**Sus scrofa TRMT2A, tRNA (uracil(54)-C(5))-methyltransferase**

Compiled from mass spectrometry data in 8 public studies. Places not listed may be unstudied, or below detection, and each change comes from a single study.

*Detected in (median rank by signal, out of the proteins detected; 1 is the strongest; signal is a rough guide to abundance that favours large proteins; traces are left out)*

• right atrium: no. 1500 of 5200 (1 study)
• right ventricle: no. 1600 of 5000 (1 study)
• left ventricle: no. 2100 of 5000 (1 study)
• left atrium: no. 2300 of 5200 (1 study)
• granulosa cells: no. 2500 of 4300 (1 study)
• jejunum: no. 2400 of 3500 (1 study)
• lung: no. 3200 of 6100 (1 study)
• pancreas: no. 3300 of 6500 (2 studies, 3000 to 3600)
• longissimus dorsi muscle: no. 3000 of 5100 (1 study)
• pancreatic ductal organoids: no. 4100 of 8300 (1 study)